Negative-mode metabolites in caecal contents of colonized germ-free mice (rows 1–143 of 287)

Caecal contents were collected from unstressed adult male C57BL/6J mice that were germ-free until weaning and then acquired a microbiota by being housed on used bedding from conventional mice. The extract was profiled by untargeted reversed-phase LC-MS/MS in negative ion mode.

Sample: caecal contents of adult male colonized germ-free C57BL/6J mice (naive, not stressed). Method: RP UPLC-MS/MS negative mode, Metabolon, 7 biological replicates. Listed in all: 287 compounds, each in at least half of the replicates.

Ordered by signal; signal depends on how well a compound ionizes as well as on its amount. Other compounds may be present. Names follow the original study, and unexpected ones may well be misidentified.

rank	molecule
1	Linoleic acid
2	Palmitic acid
3	Oleic acid or Vaccenic acid
4	Stearic acid
5	Butyric acid or Isobutyric acid
6	FA 18:3
7	Deoxycholic acid
8	10-Hydroxystearic acid
9	FA 15:0
10	beta-Muricholic acid
11	Myristic acid
12	Pentadecanoic acid
13	Palmitoleic acid
14	FA 20:1
15	Valine
16	3-Phenylpropanoic acid
17	Arachidonic acid
18	FA 17:0
19	2-Hydroxypalmitic acid
20	MG 18:2
21	Malic acid
22	2-Hydroxynervonic acid (tentative)
23	FA 20:0
24	Cholic acid sulfate
25	Linoleoyl ethanolamide
26	Valeric acid
27	13-HODE or 9-HODE
28	MG 18:1
29	4-Methyl-2-oxopentanoic acid
30	Cholic acid
31	12(13)-EpOME
32	2-Hydroxybehenic acid
33	Behenic acid (tentative)
34	MG 16:0
35	3-Methyl-2-oxopentanoic acid
36	2-Hydroxyarachidic acid (tentative)
37	3-(3-Hydroxyphenyl)propionic acid
38	FA 20:3
39	Histidine
40	FA 20:2
41	3-Dehydrodeoxycholic acid
42	Ferulic acid
43	12-Ketolithocholic acid
44	Glycerol
45	Thymidine
46	FA 22:1
47	Isovaleric acid
48	Ursocholic acid
49	Lithocholic acid
50	Octadecanedioic acid
51	Uridine
52	alpha-Muricholic acid
53	4-Pyridoxic acid
54	FA 12:0
55	Citric acid
56	Enterolactone
57	7-Ketodeoxycholic acid
58	12,13-DiHOME
59	Octadecenedioic acid
60	Thymine
61	Nonadecanoic acid
62	FA 14:1
63	2'-Deoxyinosine
64	Pyroglutamic acid
65	FA 17:1
66	2-Hydroxystearic acid
67	FA 22:4
68	FA 8:0
69	DHA
70	Dihydroferulic acid
71	FA 14:2 (tentative)
72	2'-Deoxyuridine
73	16-Hydroxypalmitic acid
74	FA 16:2
75	Equol
76	2-Oxindole-3-acetic acid
77	Sulfate (tentative)
78	Pseudouridine
79	Azelaic acid
80	LPI 16:0
81	3-Hydroxyhexadecanoic acid
82	Deoxyguanosine
83	Nervonic acid (tentative)
84	LPG 18:1 (tentative)
85	Isoleucylglycine
86	LPS 18:0 (tentative)
87	Taurocholic acid
88	Dodecanedioic acid
89	LPG 16:0 (tentative)
90	FA 7:0
91	FA 6:0
92	4-Hydroxyphenylpyruvic acid
93	FA 10:0
94	N-Formylmethionine
95	FA 19:1
96	Guanosine
97	LPE P-16:0 (tentative)
98	LPA 16:0
99	Pyrraline
100	FA 22:5
101	Sebacic acid
102	LPG 18:0
103	4-Hydroxyphenylacetic acid
104	2-Hydroxysebacic acid
105	LPA 18:1
106	3-Hydroxymargaroylglycine
107	N-Acetylmuramic acid
108	MG 15:0
109	Oxalic acid
110	9,10-DiHOME
111	5,6-Dihydrouridine
112	6-beta-Hydroxylithocholic acid
113	N-Acetylmethionine
114	6-Oxolithocholic acid
115	Benzoic acid
116	Hyocholic acid
117	N-Acetyl-beta-glucosaminylamine
118	EPA
119	12-Dehydrocholic acid
120	TMP
121	18-Methylnonadecanoic acid
122	Daidzein
123	Indole-3-carboxaldehyde
124	N-Acetylthreonine
125	LPI 18:0
126	Genistein
127	Tauromuricholic acid
128	Uric acid
129	Enterodiol
130	Phenylpyruvic acid
131	5-Methyluridine
132	MGMG 16:0 (tentative)
133	3-Hydroxystearic acid
134	MG 16:0;O (tentative)
135	Chenodeoxycholic acid sulfate
136	FA 19:0
137	FA 22:2
138	Isohyodeoxycholic acid
139	3-Hydroxytetradecanoic acid
140	FA 22:3 (tentative)
141	Xanthosine
142	Undecanedioic acid
143	FA 10:1 (tentative)

The profile looks like that of a colonized gut. Butyric or isobutyric acid, deoxycholic acid and 10-hydroxystearic acid, all bacterial products, rank near the top. Raffinose ranks near the bottom of the list, consistent with bacterial fermentation of dietary oligosaccharides.